Saccharomyces cerevisiae AGC1 Mitochondrial aspartate-glutamate transporter AGC1

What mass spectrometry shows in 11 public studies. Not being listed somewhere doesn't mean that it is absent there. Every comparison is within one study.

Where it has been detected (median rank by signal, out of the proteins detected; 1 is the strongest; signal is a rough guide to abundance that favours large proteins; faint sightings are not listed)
- cultured cells: rank 2100 of 3900 (6 studies, 1400 to 3100)

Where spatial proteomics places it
- mitochondrion: yeast cells

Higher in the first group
- Saccharomyces cerevisiae cells | UPF3 deletion vs wild type | 1.8× (n=4)

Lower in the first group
- mitochondria isolated from Saccharomyces cerevisiae YPH499 cells | Sam37 S194E,S199E,T201E phosphomimetic mutant vs wild type, both at 37 °C | 1.8× (n=4)

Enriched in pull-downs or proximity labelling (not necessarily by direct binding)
- Psd1-His containing complexes from mitochondria of Saccharomyces cerevisiae | Psd1-His vs untagged wild type | 5.8× (n=4)
- streptavidin pull-downs of biotinylated proteins from isolated mitochondria of Saccharomyces cerevisiae | intermembrane space APEX vs no APEX, wild type | 9.9× (n=4)